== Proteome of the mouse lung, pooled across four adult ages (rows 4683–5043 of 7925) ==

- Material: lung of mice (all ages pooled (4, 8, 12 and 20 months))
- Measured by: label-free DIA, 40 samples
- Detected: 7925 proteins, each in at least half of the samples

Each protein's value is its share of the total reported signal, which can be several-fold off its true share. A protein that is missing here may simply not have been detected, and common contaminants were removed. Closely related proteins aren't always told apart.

Rank,Gene,Protein id,Amount (ppm),Detected in
4683,Alg9,Q8VDI9,10,40/40
4684,Qsox2,Q3TMX7,10,40/40
4685,Micu2,Q8CD10,10,40/40
4686,Scgb3a2,Q920H1,10,40/40
4687,Kctd12b,Q8C7J6,10,40/40
4688,Mbl1,P39039,10,38/40
4689,Fgr,P14234,10,40/40
4690,Pum1,Q80U78,10,40/40
4691,Drosha,Q5HZJ0,10,40/40
4692,Ccn2,P29268,10,40/40
4693,Ripk2,P58801,10,37/40
4694,Npl,Q9DCJ9,10,40/40
4695,Trappc10,Q3TLI0,10,40/40
4696,Mfn2,Q80U63,9.9,40/40
4697,Tbce,Q8CIV8,9.9,40/40
4698,Umps,P13439,9.9,40/40
4699,Inppl1,Q6P549,9.9,40/40
4700,Msmo1,Q9CRA4,9.9,40/40
4701,Osbpl3,Q9DBS9,9.9,40/40
4702,Ppm1h,Q3UYC0,9.9,40/40
4703,Tango2,P54797,9.9,38/40
4704,Dnajb13,Q80Y75,9.9,40/40
4705,Lgals8,Q9JL15,9.9,40/40
4706,Ift27,Q9D0P8,9.9,40/40
4707,Foxk1,P42128,9.9,40/40
4708,Rrp1b,Q91YK2,9.9,40/40
4709,D3Ertd751e,Q8BGN2,9.9,40/40
4710,Phf11,A6H5X4,9.9,40/40
4711,Ift52,Q62559,9.9,38/40
4712,Gale,Q8R059,9.9,40/40
4713,Bcar1,Q61140,9.8,40/40
4714,Rfx5,Q9JL61,9.8,40/40
4715,Toe1,Q9D2E2,9.8,40/40
4716,Mms19,Q9D071,9.8,40/40
4717,Tkfc,Q8VC30,9.8,40/40
4718,Dst,Q91ZU6,9.8,40/40
4719,Sh3pxd2a,O89032,9.8,40/40
4720,Nox4,Q9JHI8,9.8,40/40
4721,Nova2,A0A1W2P872,9.8,39/40
4722,Prkd3,Q8K1Y2,9.8,40/40
4723,Mff,Q6PCP5,9.8,40/40
4724,Ifih1,Q8R5F7,9.8,40/40
4725,Tm9sf1,Q9DBU0,9.8,40/40
4726,Zc3h11a,Q6NZF1,9.8,40/40
4727,Stau1,Q9Z108,9.8,40/40
4728,Prex2,Q3LAC4,9.8,40/40
4729,Kdm3b,Q6ZPY7,9.8,40/40
4730,Arid1b,E9Q4N7,9.8,40/40
4731,Paf1,Q8K2T8,9.8,40/40
4732,Rps6kb1,Q8BSK8,9.8,40/40
4733,Ahctf1,Q8CJF7,9.8,40/40
4734,Gripap1,Q8VD04,9.8,40/40
4735,Xpo4,Q9ESJ0,9.7,40/40
4736,Padi4,Q9Z183,9.7,40/40
4737,Ushbp1,Q8R370,9.7,40/40
4738,Ctr9,Q62018,9.7,40/40
4739,Serpina10,Q8R121,9.7,40/40
4740,Lrch3,Q8BVU0,9.7,40/40
4741,Spryd7,Q3TFQ1,9.7,40/40
4742,Septin1,P42209,9.7,40/40
4743,Epm2aip1,Q8VEH5,9.7,40/40
4744,Hspa13,Q8BM72,9.7,40/40
4745,Mrpl58,Q8R035,9.7,40/40
4746,Dock10,Q8BZN6,9.7,40/40
4747,Chchd10,Q7TNL9,9.7,40/40
4748,Stk26,Q99JT2,9.7,40/40
4749,Znf583,Q3V080,9.7,27/40
4750,Abca9,Q8K449,9.7,40/40
4751,Ormdl3,Q9CPZ6,9.6,40/40
4752,Eif1a,Q60872,9.6,40/40
4753,Atp2c1,Q80XR2,9.6,40/40
4754,Meis1,Q60954,9.6,40/40
4755,F5,O88783,9.6,40/40
4756,Akap8,Q9DBR0,9.6,40/40
4757,Fto,Q8BGW1,9.6,40/40
4758,Tktl2,Q9D4D4,9.6,40/40
4759,Hexim1,Q8R409,9.6,40/40
4760,Dmxl2,Q8BPN8,9.6,40/40
4761,Igfals,P70389,9.6,40/40
4762,Rpl22l1,Q9D7S7,9.6,40/40
4763,Hectd1,Q69ZR2,9.6,40/40
4764,Usp38,Q8BW70,9.6,40/40
4765,Cyfip2,Q5SQX6,9.6,40/40
4766,Pcid2,Q8BFV2,9.5,40/40
4767,Upf2,A2AT37,9.5,40/40
4768,Eml3,Q8VC03,9.5,40/40
4769,Cog3,Q8CI04,9.5,40/40
4770,Wdr26,Q8C6G8,9.5,40/40
4771,Erlin1,Q91X78,9.5,40/40
4772,Armc6,Q8BNU0,9.5,40/40
4773,Ptrhd1,D3Z4S3,9.5,34/40
4774,Mettl27,Q8BGM4,9.5,39/40
4775,Hlcs,Q920N2,9.5,39/40
4776,Wdr18,Q4VBE8,9.5,40/40
4777,Ddx50,Q99MJ9,9.5,40/40
4778,Lmf1,Q3U3R4,9.5,40/40
4779,Daglb,Q91WC9,9.5,40/40
4780,Pik3cb,Q8BTI9,9.5,40/40
4781,Stag1,Q9D3E6,9.5,40/40
4782,Alg11,Q3TZM9,9.4,40/40
4783,Thrsp,Q62264,9.4,38/40
4784,Ubr5,Q80TP3,9.4,40/40
4785,Igkv16-104,A0A0B4J1I1,9.4,36/40
4786,Nudt4,Q8R2U6,9.4,40/40
4787,Rsph1,Q8VIG3,9.4,40/40
4788,Trmt10c,Q3UFY8,9.4,40/40
4789,Ccdc127,Q3TC33,9.4,40/40
4790,Xab2,Q9DCD2,9.4,40/40
4791,Arhgap5,P97393,9.4,40/40
4792,Zpr1,Q62384,9.4,40/40
4793,Smug1,Q6P5C5,9.4,40/40
4794,Apob,E9Q414,9.4,40/40
4795,Lrat,Q9JI60,9.4,40/40
4796,Acacb,E9Q4Z2,9.4,40/40
4797,Gtf3c1,Q8K284,9.4,40/40
4798,Mrps30,Q9D0G0,9.3,40/40
4799,Wdr54,Q9R0D8,9.3,40/40
4800,Ap3m2,Q8R2R9,9.3,40/40
4801,C1qb,P14106,9.3,40/40
4802,Ubp1,Q811S7,9.3,40/40
4803,Fyn,P39688,9.3,40/40
4804,Nr2f2,P43135,9.3,40/40
4805,Mrpl47,Q8K2Y7,9.3,40/40
4806,Mup2,P11589,9.3,37/40
4807,Dock5,B2RY04,9.3,40/40
4808,Pcm1,Q9R0L6,9.3,40/40
4809,Smyd5,Q3TYX3,9.3,40/40
4810,Ctdp1,Q7TSG2,9.3,40/40
4811,Rbms3,Q8BWL5,9.3,40/40
4812,Znf598,Q80YR4,9.3,40/40
4813,Triap1,Q9D8Z2,9.3,40/40
4814,Lmtk2,Q3TYD6,9.3,40/40
4815,Crebbp,P45481,9.3,40/40
4816,Ighv9-3,A0A0B4J1J5,9.3,32/40
4817,Rel,P15307,9.3,40/40
4818,Mvb12a,Q78HU3,9.2,40/40
4819,Trim65,Q8BFW4,9.2,40/40
4820,Gigyf2,Q6Y7W8,9.2,40/40
4821,Ppwd1,Q8CEC6,9.2,40/40
4822,Timm23,Q9WTQ8,9.2,40/40
4823,Sec22a,Q8BH47,9.2,35/40
4824,Syde1,Q9DBZ9,9.2,40/40
4825,Smyd1,P97443,9.2,40/40
4826,Sco1,Q5SUC9,9.2,40/40
4827,Rcor1,Q8CFE3,9.2,40/40
4828,Nt5dc1,Q8C5P5,9.2,40/40
4829,Chm,Q9QXG2,9.2,40/40
4830,Gorasp1,Q91X51,9.2,40/40
4831,Agr3,Q8R3W7,9.2,40/40
4832,Rsl1d1,Q8BVY0,9.2,40/40
4833,Ptdss1,Q99LH2,9.2,40/40
4834,Bet1,O35623,9.2,38/40
4835,Hmcn1,D3YXG0,9.2,40/40
4836,Nemf,Q8CCP0,9.2,40/40
4837,Ube2b,P63147,9.2,30/40
4838,Man1a1,P45700,9.2,40/40
4839,Bmp2k,Q91Z96,9.2,40/40
4840,Fmod,P50608,9.2,40/40
4841,Wdr6,Q99ME2,9.2,40/40
4842,Ranbp9,P69566,9.2,40/40
4843,Phkb,Q7TSH2,9.2,40/40
4844,Srd5a3,Q9WUP4,9.2,40/40
4845,Pik3ap1,Q9EQ32,9.1,40/40
4846,Ergic3,Q9CQE7,9.1,40/40
4847,Mrpl53,Q9D1H8,9.1,40/40
4848,Vill,Q91YD6,9.1,40/40
4849,Cul4b,A2A432,9.1,40/40
4850,Rab27b,Q99P58,9.1,40/40
4851,Srpk1,O70551,9.1,37/40
4852,Isg20l2,Q3U1G5,9.1,40/40
4853,Pank2,Q7M753,9.1,40/40
4854,Acoxl,Q9DBS4,9.1,40/40
4855,Nod1,Q8BHB0,9.1,40/40
4856,Mrps14,Q9CR88,9.1,26/40
4857,Pcolce2,Q8R4W6,9.1,40/40
4858,Nosip,Q9D6T0,9.1,40/40
4859,Vps41,Q5KU39,9,40/40
4860,Cog7,Q3UM29,9,40/40
4861,Clic6,Q8BHB9,9,40/40
4862,Commd10,Q8JZY2,9,40/40
4863,Rhod,P97348,9,40/40
4864,Phactr2,B1AVN9,9,40/40
4865,Dhx30,Q99PU8,9,40/40
4866,Pes1,Q9EQ61,9,40/40
4867,Nckap1l,Q8K1X4,9,40/40
4868,Mt1,P02802,9,40/40
4869,Trappc13,Q3TIR1,9,40/40
4870,Aass,Q99K67,9,40/40
4871,Ift70b,Q9CY00,9,40/40
4872,Arl6,O88848,9,40/40
4873,Rftn2,Q8CHX7,9,40/40
4874,Vsig10,D3YX43,9,34/40
4875,Tsr1,Q5SWD9,9,40/40
4876,Exosc7,Q9D0M0,8.9,40/40
4877,Bloc1s2,Q9CWG9,8.9,38/40
4878,Loxl1,P97873,8.9,40/40
4879,Thoc1,Q8R3N6,8.9,40/40
4880,Tsen34,Q8BMZ5,8.9,40/40
4881,Mrpl38,Q8K2M0,8.9,40/40
4882,Ednra,Q61614,8.9,39/40
4883,S100b,P50114,8.9,40/40
4884,Ift56,Q8BS45,8.9,40/40
4885,Rsph14,Q9D3W1,8.9,39/40
4886,Aqr,Q8CFQ3,8.9,40/40
4887,Rnf123,Q5XPI3,8.9,40/40
4888,Taf5,Q8C092,8.9,40/40
4889,Ciapin1,Q8WTY4,8.9,40/40
4890,Phf6,Q9D4J7,8.9,40/40
4891,Elf1,Q60775,8.9,35/40
4892,Ikbkg,O88522,8.9,40/40
4893,Taf1,Q80UV9,8.9,40/40
4894,Golm2,Q6P2L7,8.9,40/40
4895,Ppp4r3a,Q6P2K6,8.8,40/40
4896,Trir,Q9D735,8.8,40/40
4897,Hpd,P49429,8.8,25/40
4898,Nenf,Q9CQ45,8.8,40/40
4899,Gtf3c4,Q8BMQ2,8.8,40/40
4900,Mrps9,Q9D7N3,8.8,40/40
4901,Pglyrp2,Q8VCS0,8.8,40/40
4902,Tfip11,Q9ERA6,8.8,40/40
4903,Cdk17,Q8K0D0,8.8,40/40
4904,Sh2d4a,Q9D7V1,8.8,40/40
4905,Exosc1,Q9DAA6,8.8,40/40
4906,Bcap29,Q61334,8.8,40/40
4907,Kif21a,Q9QXL2,8.8,40/40
4908,Ndst1,Q3UHN9,8.8,40/40
4909,Prcc,Q9EQC8,8.8,40/40
4910,Gtf2a1,Q99PM3,8.8,28/40
4911,Plekha7,Q3UIL6,8.8,40/40
4912,Rbm47,Q91WT8,8.8,40/40
4913,Mocs3,A2BDX3,8.8,40/40
4914,Tor2a,Q8R1J9,8.8,40/40
4915,Cct6b,Q61390,8.8,38/40
4916,Ppfibp2,O35711,8.8,40/40
4917,Cnot10,Q8BH15,8.8,40/40
4918,Apom,Q9Z1R3,8.8,40/40
4919,Tmem209,Q8BRG8,8.7,40/40
4920,Dnah2,P0C6F1,8.7,35/40
4921,Clcn4,Q61418,8.7,40/40
4922,Ints11,Q9CWS4,8.7,40/40
4923,Ighv5-17,A0A075B5R1,8.7,40/40
4924,Ptpn21,Q62136,8.7,40/40
4925,Nat8f2,Q8CHQ9,8.7,30/40
4926,Tab1,Q8CF89,8.7,40/40
4927,Zw10,O54692,8.7,40/40
4928,Ryr2,E9Q401,8.7,40/40
4929,Crb3,Q8QZT4,8.7,40/40
4930,Mark3,Q03141,8.7,40/40
4931,Rbms2,Q8VC70,8.7,40/40
4932,Gspt2,Q149F3,8.7,32/40
4933,Maff,O54791,8.7,32/40
4934,Calhm2,Q8VEC4,8.7,40/40
4935,Ces2e,Q8BK48,8.7,40/40
4936,Nebl,Q0II04,8.7,40/40
4937,Uprt,B1AVZ0,8.7,40/40
4938,Hdac6,Q9Z2V5,8.7,40/40
4939,Cops7b,Q8BV13,8.7,40/40
4940,Me3,Q8BMF3,8.7,40/40
4941,Ifngr1,P15261,8.7,40/40
4942,Mrps26,Q80ZS3,8.7,40/40
4943,Uros,P51163,8.6,40/40
4944,Slc25a23,Q6GQS1,8.6,39/40
4945,Pcif1,P59114,8.6,40/40
4946,Ankrd40,Q5SUE8,8.6,40/40
4947,Odad2,B2RY50,8.6,40/40
4948,Abca5,Q8K448,8.6,40/40
4949,Pex3,Q9QXY9,8.6,40/40
4950,Dnase2,P56542,8.6,39/40
4951,Tmem41a,Q9D8U2,8.6,39/40
4952,Map3k11,Q80XI6,8.6,40/40
4953,Pnpla6,Q3TRM4,8.6,40/40
4954,Rsrc2,A2RTL5,8.6,40/40
4955,Rnf113a2,Q14B01,8.6,39/40
4956,Nipa1,Q8BHK1,8.6,38/40
4957,Gja1,P23242,8.6,40/40
4958,Rps6ka5,Q8C050,8.6,40/40
4959,Arl5a,Q80ZU0,8.6,27/40
4960,Cdo1,P60334,8.6,40/40
4961,Nudt8,Q9CR24,8.6,40/40
4962,Pacs2,Q3V3Q7,8.6,40/40
4963,Pip4p2,Q9CZX7,8.6,40/40
4964,Mtmr1,Q9Z2C4,8.6,40/40
4965,Rpp30,O88796,8.6,40/40
4966,Fndc3a,Q8BX90,8.6,40/40
4967,Rnf14,Q9JI90,8.6,40/40
4968,Ctif,Q6PEE2,8.6,40/40
4969,Vav1,P27870,8.6,40/40
4970,Tbl1x,Q9QXE7,8.6,40/40
4971,Cetn3,O35648,8.5,40/40
4972,Ccnk,O88874,8.5,40/40
4973,Ptpn14,Q62130,8.5,40/40
4974,Golga7,Q91W53,8.5,40/40
4975,Gpkow,Q56A08,8.5,40/40
4976,Tmppe,D3Z286,8.5,40/40
4977,Lyplal1,Q3UFF7,8.5,40/40
4978,Eed,Q921E6,8.5,40/40
4979,Clec11a,O88200,8.5,40/40
4980,Atxn7l3b,Q3UD01,8.5,40/40
4981,Minpp1,Q9Z2L6,8.5,40/40
4982,Ptk2b,Q9QVP9,8.5,40/40
4983,Sdf4,Q61112,8.5,40/40
4984,Saraf,Q8R3Q0,8.5,40/40
4985,Rabac1,Q9Z0S9,8.5,40/40
4986,Crtc3,Q91X84,8.5,40/40
4987,Bnip1,Q6QD59,8.4,40/40
4988,Ppcdc,Q8BZB2,8.4,40/40
4989,Abhd10,Q6PE15,8.4,39/40
4990,Fyb1,O35601,8.4,40/40
4991,Engase,Q8BX80,8.4,40/40
4992,Lonp2,Q9DBN5,8.4,40/40
4993,Wwox,Q91WL8,8.4,40/40
4994,Zfand2b,Q91X58,8.4,40/40
4995,Neo1,P97798,8.4,40/40
4996,Rgs12,Q8CGE9,8.4,40/40
4997,Kif9,Q9WV04,8.4,37/40
4998,Arhgap44,Q5SSM3,8.4,40/40
4999,Pptc7,Q6NVE9,8.4,40/40
5000,She,Q8BSD5,8.4,40/40
5001,Cyp1a1,P00184,8.4,40/40
5002,Isoc2b,Q9DCC7,8.4,40/40
5003,Phc2,Q9QWH1,8.4,40/40
5004,Hsd17b7,O88736,8.4,40/40
5005,Clpx,Q9JHS4,8.4,40/40
5006,Adgrl4,Q923X1,8.4,40/40
5007,Q9CRC3,Q9CRC3,8.4,40/40
5008,Cc2d1a,Q8K1A6,8.4,40/40
5009,Stard5,Q9EPQ7,8.4,40/40
5010,Haao,Q78JT3,8.4,39/40
5011,Naa30,Q8CES0,8.4,40/40
5012,Igkv6-32,A0A140T8N9,8.4,40/40
5013,Hfe,P70387,8.4,40/40
5014,Kif1c,O35071,8.4,40/40
5015,Dido1,Q8C9B9,8.3,40/40
5016,Irf2,P23906,8.3,37/40
5017,Clcn7,O70496,8.3,40/40
5018,Samd4a,Q8CBY1,8.3,40/40
5019,Grem2,O88273,8.3,40/40
5020,Mlst8,Q9DCJ1,8.3,40/40
5021,Mthfsl,L7N466,8.3,40/40
5022,Wdr43,Q6ZQL4,8.3,40/40
5023,Q80X32,Q80X32,8.3,40/40
5024,Rasal2,D3YUS5,8.3,40/40
5025,Mocos,Q14CH1,8.3,40/40
5026,Mgat2,Q921V5,8.3,40/40
5027,Capn5,O08688,8.3,40/40
5028,Arvcf,P98203,8.3,40/40
5029,Tmtc3,Q8BRH0,8.3,40/40
5030,Mrps15,Q9DC71,8.3,38/40
5031,Ccpg1,Q640L3,8.3,34/40
5032,Ube4b,Q9ES00,8.3,40/40
5033,Wtap,Q9ER69,8.3,40/40
5034,Shq1,Q7TMX5,8.2,40/40
5035,Snrnp27,Q8K194,8.2,40/40
5036,Xpc,P51612,8.2,40/40
5037,Stk11,Q9WTK7,8.2,40/40
5038,Msh6,P54276,8.2,40/40
5039,Mcat,Q8R3F5,8.2,40/40
5040,Taf15,Q8BQ46,8.2,40/40
5041,5730455P16Rik,J3KMQ6,8.2,40/40
5042,Rabggtb,P53612,8.2,40/40
5043,Q9D7E4,Q9D7E4,8.2,40/40